## CTHT_0028430 Glycogen [starch] synthase in Chaetomium thermophilum [G0S7Q3]

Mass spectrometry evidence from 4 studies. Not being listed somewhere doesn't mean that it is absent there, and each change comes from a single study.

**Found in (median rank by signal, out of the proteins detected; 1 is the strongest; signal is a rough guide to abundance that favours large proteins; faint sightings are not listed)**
mycelium	#1100 of 3700 (1 study)
cultured cells	#1400 of 5000 (1 study)

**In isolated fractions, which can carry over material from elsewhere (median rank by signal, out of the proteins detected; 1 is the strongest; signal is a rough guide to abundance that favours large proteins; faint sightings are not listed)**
cultured cells, high-molecular-weight SEC fractions	#640 of 3000 (1 study)

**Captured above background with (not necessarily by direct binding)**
SND3-TwinStrep/CCDC47-FLAG pull-down vs wild-type control pull-down, in anti-FLAG pull-downs from Chaetomium thermophilum membranes: quantified only in SND3/CCDC47 IP (n=4)